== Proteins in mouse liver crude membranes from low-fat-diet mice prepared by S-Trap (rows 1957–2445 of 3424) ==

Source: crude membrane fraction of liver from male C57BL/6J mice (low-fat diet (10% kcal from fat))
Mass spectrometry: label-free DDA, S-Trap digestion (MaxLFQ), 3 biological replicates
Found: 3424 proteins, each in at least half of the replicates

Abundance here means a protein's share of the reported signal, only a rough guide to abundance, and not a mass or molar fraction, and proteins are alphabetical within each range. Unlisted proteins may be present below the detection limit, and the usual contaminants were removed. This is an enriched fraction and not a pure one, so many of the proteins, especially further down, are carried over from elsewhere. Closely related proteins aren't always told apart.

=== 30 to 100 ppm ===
Abcc3
Abcf1
Acot8
Arhgdib
Bola3
Capn2
Capza1
Casp3
Cdv3
Cldn3
Cnn3
Cops3
Cpped1
Ctsf
Dync1li1
Eif3m
Epn1
Fkbp5
Flot1
Ghitm
Hnrnpa0
Hnrnpul2
Htra2
Icam1
Jup
Krt19
Lpgat1
Lrrc47
Lsm8
Lsr
Man1a1
Map2k2
Mrpl17
Mrpl49
Mrpl50
Mrpl57
Mrps27
Mrps30
Mrrf
Mtor
Naa15
Nadsyn1
Nat2
Pcbd2
Pgam2
Pkp2
Psip1
Pygm
Q5EBG8, Uncharacterized protein C1orf50 homolog
Sart3
Sco2
Septin11
Sf1
Slc26a1
Spryd4
Srp54
Stat3
Taco1
Tm9sf2
Uchl3
Ufd1
Ufl1
Uprt
Usp10

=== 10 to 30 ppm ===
Aarsd1
Abcb8
Abhd2
Abracl
Abraxas2
Acin1
Acot7
Acsl4
Actg1
Actl6a
Actr1a
Adck5
Add3
Adpgk
Adss2
Agk
Agmo
Akap1
Alg2
Amfr
Ankfy1
Anxa1
Ap1s1
Ap3b1
Ap3d1
Apip
Arfgap2
Arfgef1
Atp2b1
Atp5if1
Atp6v0a1
Atp6v1h
Atxn2
Aup1
Azgp1
Banf1
Bet1
Bgn
Birc6
Bnip1
Brcc3
Bri3bp
Bub3
C5
C8a
C8g
Ca14
Cab39
Cacybp
Cadm1
Capn1
Cask
Cav1
Cbx3
Ccdc51
Cd68
Cd81
Cdc37
Cdk5rap3
Cdo1
Cela1
Celf1
Chchd4
Chd4
Chmp1b1
Chmp4b
Chtop
Clec4f
Clmn
Coa6
Cobll1
Col18a1
Col1a1
Copg2
Cops7a
Coro1a
Cox15
Cox16
Cox20
Cox6a2
Cr1l
Cryl1
Csde1
Csrp1
Ctsl
Cul1
Cxadr
Cyb5r1
Cyfip1
Cyp39a1
Cyp4a12b
Cyp4b1
Cyp4f3
Czib
Dag1
Dbnl
Dcps
Dctn2
Ddrgk1
Ddx17
Deptor
Dhrs11
Dhrs3
Dhrs7b
Dkc1
Dlg1
Dnajb2
Dnajb4
Dnajc19
Dnm1l
Dpp7
Dpy19l1
Dsp
Dtd1
Dtx3l
Ecpas
Eea1
Efnb1
Ehd4
Eif2b2
Eif2b5
Eif2s3y
Eif3k
Eif4g2
Elp1
Emc10
Emc4
Emc8
Entpd1
Epb41l2
Eps8l2
Erg28
Fam210b
Fam234a
Farp1
Fitm2
Flot2
Fubp1
Fuom
G6pdx
Gaa
Gadd45gip1
Gas2
Gatm
Gcn1
Gfpt1
Ggact
Glb1
Glmp
Gnai3
Gnpda1
Golph3
Gorasp2
Gosr1
Gpx3
Gsdmd
Guk1
Gyg1
H3c2
Hdhd5
Hexb
Hgsnat
Hmbs
Hmgb2
Hmgn2
Hspb8
Hyal2
Iba57
Idnk
Ilf2
Impdh2
Ints3
Isg15
Ist1
Itga5
Itih1
Itpr2
L3hypdh
Lamtor1
Lamtor3
Larp1
Ldlr
Lgals3
Lgals8
Lin7a
Lrba
Lss
Lyn
Lypla2
Magoh
Map4
Mapre1
Marchf5
Marcks
Mat2b
Mbp
Mfn2
Mgat2
Mmab
Mrpl10
Mrpl11
Mrpl18
Mrpl19
Mrpl2
Mrpl20
Mrpl24
Mrpl3
Mrpl38
Mrpl40
Mrpl44
Mrpl47
Mrpl53
Mrpl54
Mrpl55
Mrpl58
Mrps10
Mrps18b
Mrps26
Mrps33
Mrps9
Msrb1
Mtfr1l
Mthfs
Mug2
Mybbp1a
Myef2
Myg1
Myh11
Mylk
Myo18a
Nags
Nans
Napg
Nat8f5
Ncstn
Ndrg1
Ndufaf1
Ndufaf2
Nedd4
Nemf
Nfia
Nhp2
Nid2
Nif3l1
Ninj1
Nipsnap2
Nmi
Npc1
Npepps
Nploc4
Nsf
Nt5c3a
Nudt2
Nudt21
Numb
Nutf2
Odr4
Orm1
Osbp
Otulin
Oxa1l
Oxsr1
P01796, Ig heavy chain V-III region A4
Pacsin3
Parp9
Parva
Pdcd4
Pdk1
Pdk4
Pdlim5
Pex1
Pex11b
Pex19
Pex3
Pfas
Pgam5
Pgm2
Phf5a
Pin4
Pip4k2c
Pitrm1
Plaa
Plch1
Pld4
Plin4
Plin5
Plpp3
Plxnb2
Pnpla8
Ppm1b
Ppm1h
Ppox
Ppp5c
Ppp6c
Ppp6r3
Prkaa2
Prkaca
Psmb10
Psmg1
Ptbp3
Ptpa
Pts
Pxn
QNG1
Rab21
Rab32
Rab3gap2
Rab5a
Rab5b
Rabggta
Rala
Rap1gds1
Rap2c
Rapgef4
Rbbp9
Rbm3
Reep5
Rela
Rexo2
Rhot2
Rigi
Rnf213
Romo1
Rpl22l1
Rps6ka3
Rragc
Ruvbl2
Sarnp
Sat2
Scamp3
Sdf2
Sdsl
Sec23ip
Sel1l
Selenoi
Selenot
Serpinh1
Sf3a1
Sf3b1
Sgta
Sh3bgrl2
Sh3bgrl3
Sh3gl1
Skic2
Slc25a16
Slc25a45
Slc2a9
Slc33a1
Slc6a13
Smc3
Smpd2
Smu1
Snrnp200
Snrnp40
Snrpa1
Snrpc
Snrpg
Snx12
Snx6
Sod3
Sqstm1
Srrt
Srsf6
St3gal5
Stab2
Stard5
Stau1
Stx12
Stx4
Sugct
Sugt1
Sult1b1
Supt5h
Tagln
Tap2
Tapbpl
Tars2
Tbcb
Tbcel
Tbl2
Tcf25
Tfr2
Tgoln1
Thrap3
Timm8a1
Tiprl
Tln2
Tm9sf3
Tm9sf4
Tmem120a
Tmlhe
Tmsb4x
Tmx2
Tmx3
Tnpo1
Tns1
Tollip
Tpd52
Tpk1
Trabd
Trmt112
Tsfm
Tspan4
Tspan9
U2af1
U2af2
Ubqln1
Ubr4
Ufsp2
Urad
Usp15
Vac14
Vamp8
Vkorc1l1
Vmp1
Vps36
Vps4b
Vwa5a
Wars1
Xpnpep1
Xpo1
Xrn1
Ykt6
Ythdf3
Zbtb20